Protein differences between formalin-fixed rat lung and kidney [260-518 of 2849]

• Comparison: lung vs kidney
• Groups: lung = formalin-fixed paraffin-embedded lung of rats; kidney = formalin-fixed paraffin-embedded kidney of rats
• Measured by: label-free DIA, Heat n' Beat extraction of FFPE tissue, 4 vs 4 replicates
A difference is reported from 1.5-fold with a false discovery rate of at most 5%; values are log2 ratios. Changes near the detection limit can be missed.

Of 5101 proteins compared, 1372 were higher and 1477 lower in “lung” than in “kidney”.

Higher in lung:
• Plasma kallikrein (Klkb1)  +3.1
• Tmem119  +3.0
• non-specific serine/threonine protein kinase (Ttbk1)  +3.0
• Phosphoglucomutase 5 (Pgm5)  +3.0
• Pank2  +3.0
• Leiomodin-1 (Lmod1)  +3.0
• Collagen alpha-1(I) chain (Col1a1)  +3.0
• Keratin, type I cytoskeletal 19 (Krt19)  +2.9
• Fibromodulin (Fmod)  +2.9
• Spectrin alpha chain, erythrocytic 1 (Spta1)  +2.9
• Inositol-trisphosphate 3-kinase B (Itpkb)  +2.9
• Keratin, type II cytoskeletal 7 (Krt7)  +2.9
• Myosin-10 (Myh11)  +2.9
• AHNAK nucleoprotein (Ahnak)  +2.9
• Bridging integrator 2 (Bin2)  +2.9
• Sarcoglycan, delta (Sgcd)  +2.9
• Cell surface glycoprotein MUC18 (Mcam)  +2.9
• Bone marrow stromal antigen 2 (Bst2)  +2.9
• Guanylate binding protein 5 (Gbp5)  +2.8
• Heat shock protein family A (Hsp70) member 12B (Hspa12b)  +2.8
• small monomeric GTPase (Rac2)  +2.8
• Dihydropyrimidinase-related protein 2 (Dpysl2)  +2.8
• GIMAP4 (Gimap4)  +2.8
• Laminin subunit alpha 3 (Lama3)  +2.8
• Corticosteroid-binding globulin (Serpina6)  +2.8
• Regulator of cell cycle RGCC (Rgcc)  +2.8
• Thrombospondin-1 (Thbs1)  +2.8
• Inverted formin-2 (Inf2)  +2.8
• Collagen type I alpha 2 chain (Col1a2)  +2.8
• Myosin light chain 7 (Myl7)  +2.7
• Afamin (Afm)  +2.7
• Cdh5  +2.7
• Epb42  +2.7
• Nephronectin (Npnt)  +2.7
• Collectin-12 (Colec12)  +2.7
• Parvin, beta (Parvb)  +2.7
• CD34 antigen isoform 2 (Cd34)  +2.7
• LIM and calponin homology domains 1 (Limch1)  +2.7
• Cell adhesion molecule 1 (Cadm1)  +2.7
• Serine protease inhibitor A3L (Serpina3l)  +2.7
• Murinoglobulin 1 (Mug1)  +2.7
• Carboxypeptidase N subunit 2 (Cpn2)  +2.7
• Zyxin (Zyx)  +2.6
• Prune2  +2.6
• Erythrocyte membrane protein band 4.1-like 2 (Epb41l2)  +2.6
• Nebl  +2.6
• Latent-transforming growth factor beta-binding protein 4 (Ltbp4)  +2.6
• Mnda  +2.6
• Cytospin-A (Specc1l)  +2.6
• CD48 antigen (Cd48)  +2.6
• Carboxylesterase 1C (Ces1c)  +2.6
• Specifically androgen-regulated gene protein (Sarg)  +2.6
• Myeloid-associated differentiation marker (Myadm)  +2.6
• Alpha-1-antiproteinase (Serpina1)  +2.6
• Alpha-1-inhibitor 3 (A1i3)  +2.5
• Latexin (Lxn)  +2.5
• Plekho2  +2.5
• Heparin cofactor 2 (Serpind1)  +2.5
• Prostacyclin synthase (Ptgis)  +2.5
• Serine/threonine-protein kinase 10 (Stk10)  +2.5
• Septin 14 (Septin14)  +2.5
• Transforming growth factor beta-1-induced transcript 1 protein (Tgfb1i1)  +2.5
• Serpinb9  +2.5
• Histidine-rich glycoprotein (Hrgl1)  +2.5
• Mitogen-activated protein kinase kinase kinase 20 (Map3k20)  +2.5

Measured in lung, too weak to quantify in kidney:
• Transporter (Slc6a14)  4/4 replicates
• Choline transporter-like protein 2 (Slc44a2)  4/4 replicates
• Testis specific 10 (Tsga10)  4/4 replicates
• AT-rich interactive domain-containing protein 2 (Arid2)  4/4 replicates
• Cdc42 effector protein 2 (Cdc42ep2)  4/4 replicates
• Myosin IG (Myo1g)  4/4 replicates
• Pleckstrin homology domain containing A2 (Plekha2)  4/4 replicates
• Prostaglandin G/H synthase 1 (Ptgs1)  4/4 replicates
• SPARC-like protein 1 (Sparcl1)  4/4 replicates
• Musculoskeletal embryonic nuclear protein 1 (Mustn1)  4/4 replicates
• ABI family member 3 binding protein (Abi3bp)  4/4 replicates
• Phospholipase A1 member A (Pla1a)  4/4 replicates
• Homeobox protein Nkx-2.1 (Nkx2-1)  4/4 replicates
• Protein Z-dependent protease inhibitor (Serpina10)  4/4 replicates
• Casq2  4/4 replicates
• Butyrophilin like 10 (Btnl10)  4/4 replicates
• Ciliary rootlet coiled-coil, rootletin family member 2 (Crocc2)  4/4 replicates
• Radial spoke head protein 9 homolog (Rsph9)  4/4 replicates
• Hemicentin 1 (Hmcn1)  4/4 replicates
• hyaluronoglucosaminidase (Cemip2)  4/4 replicates
• Apol11a  4/4 replicates
• Endosome-lysosome associated apoptosis and autophagy regulator 1 (Elapor1)  4/4 replicates
• Hdac7  4/4 replicates
• Msrb3  4/4 replicates
• Mab-21 like 4 (Mab21l4)  4/4 replicates
• Cytochrome P450 2F2 (Cyp2f2)  4/4 replicates
• Gamma-sarcoglycan (Sgcg)  4/4 replicates
• Myosin-binding protein C, cardiac-type (Mybpc3)  4/4 replicates
• Sodium-dependent phosphate transport protein 2B (Slc34a2)  4/4 replicates
• Collagen, type VI, alpha 4 (Col6a4)  4/4 replicates
• Rhotekin 2 (Rtkn2)  4/4 replicates
• Tumor protein p53-inducible protein 11 (Tp53i11)  4/4 replicates
• Calcium-activated chloride channel regulator 1 (Clca1)  4/4 replicates
• Beta-synuclein (Sncb)  4/4 replicates
• Tektin-1 (Tekt1)  4/4 replicates
• Solute carrier family 43 member 1 (Slc43a1)  4/4 replicates
• Multimerin-1 (Mmrn1)  4/4 replicates
• Unconventional myosin-IXb (Myo9b)  4/4 replicates
• Semaphorin 3E (Sema3e)  4/4 replicates
• Guanylate cyclase soluble subunit alpha-2 (Gucy1a2)  4/4 replicates
• 72 kDa type IV collagenase (Mmp2)  4/4 replicates
• ArfGAP with SH3 domain, ankyrin repeat and PH domain 2 (Asap2)  4/4 replicates
• Large neutral amino acids transporter small subunit 1 (Slc7a5)  4/4 replicates
• GRC5 (Phf2)  4/4 replicates
• Major prion protein (Prnp)  4/4 replicates
• non-specific serine/threonine protein kinase (Srpk2)  4/4 replicates
• Granzyme K (Gzmk)  4/4 replicates
• ATPase family AAA domain-containing protein 2 (Atad2)  4/4 replicates
• Alpha hemoglobin stabilizing protein (Ahsp)  4/4 replicates
• Protein kinase C eta type (Prkch)  4/4 replicates
• Homeobox protein Hox-A5 (Hoxa5)  4/4 replicates
• [F-actin]-monooxygenase MICAL1 (Mical1)  4/4 replicates
• Adenylate kinase 8 (Ak8)  4/4 replicates
• Junctophilin-2 (Jph2)  4/4 replicates
• Ribonucleoprotein, PTB-binding 2 (Raver2)  4/4 replicates
• Dynein axonemal light chain 1 (Dnal1)  4/4 replicates
• Protein unc-13 homolog D (Unc13d)  4/4 replicates
• CD109 antigen (Cd109)  4/4 replicates
• ENSRNOG00000067551  4/4 replicates
• FYN-binding protein 1 (Fyb1)  4/4 replicates
• Sodium/potassium-transporting ATPase subunit beta-3 (Atp1b3)  4/4 replicates
• Protein S100-B (S100b)  4/4 replicates
• Integrin beta-6 (Itgb6)  4/4 replicates
• Alpha-synuclein (Snca)  4/4 replicates
• Sialoadhesin (Siglec1)  4/4 replicates

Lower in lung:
• Dehydrogenase/reductase SDR family member 6 (Bdh2)  -4.2
• Cytosolic 10-formyltetrahydrofolate dehydrogenase (Aldh1l1)  -4.2
• Sodium/potassium-transporting ATPase subunit alpha-1 (Atp1a1)  -4.2
• Aminopeptidase N (Anpep)  -4.2
• Succinyl-CoA:3-ketoacid coenzyme A transferase 1, mitochondrial (Oxct1)  -4.2
• 5-oxoprolinase (ATP-hydrolysing) (Oplah)  -4.2
• Ethe1  -4.2
• Long-chain fatty acid transport protein 2 (Slc27a2)  -4.1
• Delta-1-pyrroline-5-carboxylate dehydrogenase, mitochondrial (Aldh4a1)  -4.1
• Aflatoxin B1 aldehyde reductase member 2 (Akr7a2)  -4.1
• Glycerol kinase (Gk)  -4.1
• Mitochondrial dicarboxylate carrier (Slc25a10)  -4.1
• Acetyl-coenzyme A synthetase (Acss1)  -4.1
• ATP synthase F(1) complex subunit epsilon, mitochondrial (Atp5f1e)  -4.1
• Na(+)/H(+) exchange regulatory cofactor NHE-RF1 (Nherf1)  -4.0
• Suox  -4.0
• 2-oxoadipate dehydrogenase complex component E1 (Dhtkd1)  -4.0
• Xylulose kinase (Xylb)  -4.0
• L-xylulose reductase (Dcxr)  -3.9
• Cysteine sulfinic acid decarboxylase (Csad)  -3.9
• Ester hydrolase C11orf54 homolog (Q5U2Q3)  -3.9
• Biphenyl hydrolase like (Bphl)  -3.9
• Ferric-chelate reductase 1 (Frrs1)  -3.8
• Complex III assembly factor LYRM7 (Lyrm7)  -3.8
• Adenylate kinase 4, mitochondrial (Ak4)  -3.8
• Ornithine aminotransferase, mitochondrial (Oat)  -3.8
• Aldo-keto reductase family 1 member A1 (Akr1a1)  -3.8
• N(G),N(G)-dimethylarginine dimethylaminohydrolase 1 (Ddah1)  -3.8
• 2-oxoisovalerate dehydrogenase subunit alpha, mitochondrial (Bckdha)  -3.8
• UDP-glucose 6-dehydrogenase (Ugdh)  -3.8
• Ectonucleoside triphosphate diphosphohydrolase 5 (Entpd5)  -3.7
• Nicotinate phosphoribosyltransferase (Naprt)  -3.7
• Sodium/potassium-transporting ATPase subunit alpha (Atp4a)  -3.7
• Putative protein-lysine deacylase ABHD14B (Abhd14b)  -3.7
• NADH dehydrogenase [ubiquinone] 1 beta subcomplex subunit 9 (Ndufb9)  -3.7
• Glyoxylate reductase/hydroxypyruvate reductase (Grhpr)  -3.7
• Aspartoacylase (Aspa)  -3.7
• Myosin light chain 1/3, skeletal muscle isoform (Myl1)  -3.6
• Axonemal dynein light intermediate polypeptide 1 (Dnali1)  -3.6
• Peroxisomal acyl-coenzyme A oxidase 1 (Acox1)  -3.6
• Methylcrotonoyl-CoA carboxylase beta chain, mitochondrial (Mccc2)  -3.6
• Omega-amidase NIT2 (Nit2)  -3.6
• NADH dehydrogenase [ubiquinone] 1 alpha subcomplex subunit 13 (Ndufa13)  -3.6
• Medium-chain specific acyl-CoA dehydrogenase, mitochondrial (Acadm)  -3.6
• Aminomethyltransferase (Amt)  -3.6
• NADH dehydrogenase [ubiquinone] 1 alpha subcomplex subunit 7 (Ndufa7)  -3.6
• Phosphoserine phosphatase (Psph)  -3.6
• Lambda-crystallin homolog (Cryl1)  -3.6
• Aromatic-L-amino-acid decarboxylase (Ddc)  -3.5
• Ndufb8  -3.5
• Cytochrome c oxidase subunit 5A, mitochondrial (Cox5a)  -3.5
• NADH dehydrogenase [ubiquinone] 1 beta subcomplex subunit 11, mitochondrial (Ndufb11)  -3.5
• Glutathione S-transferase, theta 3 (Gstt3)  -3.5
• Electrogenic aspartate/glutamate antiporter SLC25A13, mitochondrial (Slc25a13)  -3.5
• Sideroflexin-1 (Sfxn1)  -3.5
• Glycine N-methyltransferase (Gnmt)  -3.4
• Endoribonuclease LACTB2 (Lactb2)  -3.4
• NADH dehydrogenase [ubiquinone] iron-sulfur protein 3, mitochondrial (Ndufs3)  -3.4
• Mitochondrial pyruvate carrier 1 (Mpc1)  -3.4
• Acyl-CoA synthetase short-chain family member 3, mitochondrial (Acss3)  -3.4
• Sarcosine dehydrogenase, mitochondrial (Sardh)  -3.4
• Cysteine and glycine-rich protein 2 (Csrp2)  -3.4
• Ndufs1  -3.4
• Ganglioside GM2 activator (Gm2a)  -3.4

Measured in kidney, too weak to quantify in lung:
• Barttin (Bsnd)  4/4 replicates
• Nme4  4/4 replicates
• D-aspartate oxidase (Ddo)  4/4 replicates
• medium-chain acyl-CoA ligase (Acsm2)  4/4 replicates
• Solute carrier family 22 member 2 (Slc22a2)  4/4 replicates
• G protein-coupled receptor, class C, group 5, member C (Gprc5c)  4/4 replicates
• Proline dehydrogenase (Prodh2)  4/4 replicates
• Aldo-keto reductase family 1, member C1 (Akr1c1)  4/4 replicates
• Slc5a12  4/4 replicates
• Uncharacterized protein C7orf57 homolog (A0JPQ1)  4/4 replicates
• Organic cation/carnitine transporter 2 (Slc22a5)  4/4 replicates
• Solute carrier family 2, facilitated glucose transporter member 2 (Slc2a2)  4/4 replicates
• Renin (Ren1)  4/4 replicates
• Steroid transmembrane transporter SLC22A24 (Slc22a24)  4/4 replicates
• Folate receptor alpha (Folr1)  4/4 replicates
• Thiol S-methyltransferase TMT1B (Tmt1b)  4/4 replicates
• Sodium/potassium-transporting ATPase subunit alpha-4 (Atp1a4)  4/4 replicates
• Annexin (Anxa13)  4/4 replicates
• Phosphoglycerate kinase (Pgk2)  4/4 replicates
• Solute carrier family 23 member 1 (Slc23a1)  4/4 replicates
• Multidrug and toxin extrusion protein 1 (Slc47a1)  4/4 replicates
• Choline transporter-like protein 4 (Slc44a4)  4/4 replicates
• Purine rich element binding protein B (ENSRNOG00000062895)  4/4 replicates
• Solute carrier family 7 member 13 (Slc7a13)  4/4 replicates
• Sodium/potassium-transporting ATPase subunit gamma (Fxyd2)  4/4 replicates
• Solute carrier family 22 member 12 (Slc22a12)  4/4 replicates
• Dynein, axonemal, heavy chain 8 (Dnah8)  4/4 replicates
• Aldo-keto reductase family 1 member C18 (Akr1c18)  4/4 replicates
• Unconventional myosin-VIIb (Myo7b)  4/4 replicates
• Paralemmin 3 (Palm3)  4/4 replicates
• Kynureninase (Kynu)  4/4 replicates
• Glycine C-acetyltransferase (Gcat)  4/4 replicates
• UDP-glucuronosyltransferase 2B15 (Ugt2b15)  4/4 replicates
• V-type proton ATPase subunit G (Atp6v1g3)  4/4 replicates
• Monocarboxylate transporter 2 (Slc16a7)  4/4 replicates
• Myosin VIIA (Myo7a)  4/4 replicates
• Sodium-dependent glucose transporter 1 (Mfsd4b)  4/4 replicates
• Protein phosphatase Mn(2+)-dependent 1K (Ppm1k)  4/4 replicates
• Large neutral amino acids transporter small subunit 4 (Slc43a2)  4/4 replicates
• Succinate dehydrogenase cytochrome b560 subunit, mitochondrial (Sdhc)  4/4 replicates
• Mgst3  4/4 replicates
• Pyridoxal kinase (Pdxkl1)  4/4 replicates
• Solute carrier family 17 member 3 (Slc17a3)  4/4 replicates
• Mrps14  4/4 replicates
• Sulfate anion transporter 1 (Slc26a1)  4/4 replicates
• aldose reductase (Akr1b10)  4/4 replicates
• Dolichol-phosphate mannosyltransferase subunit 3 (Dpm3)  4/4 replicates
• Serine/threonine-protein kinase Sgk2 (Sgk2)  4/4 replicates
• Ribosyldihydronicotinamide dehydrogenase [quinone] (Nqo2)  4/4 replicates
• Metallothionein-1 (Mt1)  4/4 replicates
• Desmocollin 2 (Dsc2)  4/4 replicates
• Sodium- and chloride-dependent creatine transporter 1 (Slc6a8)  4/4 replicates
• Solute carrier family 22 member 1 (Slc22a1)  4/4 replicates
• Mitochondrial import inner membrane translocase subunit Tim8 A (Timm8a)  4/4 replicates
• Ankyrin repeat and sterile alpha motif domain containing 4B (Anks4b)  4/4 replicates
• Solute carrier family 12 member 3 (Slc12a3)  4/4 replicates
• Pdzd11  4/4 replicates
• Protein NDRG3 (Ndrg3)  4/4 replicates
• small monomeric GTPase (Rab37)  4/4 replicates
• Lipocalin/cytosolic fatty-acid binding domain-containing protein (LOC120102889)  4/4 replicates
• Methylenetetrahydrofolate reductase (Mthfr)  4/4 replicates
• Sodium-coupled neutral amino acid transporter 3 (Slc38a3)  4/4 replicates
• Metalloreductase STEAP4 (Steap4)  4/4 replicates
• Pro-epidermal growth factor (Egf)  4/4 replicates
• Major facilitator superfamily domain containing 4B2 like 1 (Mfsd4b1)  4/4 replicates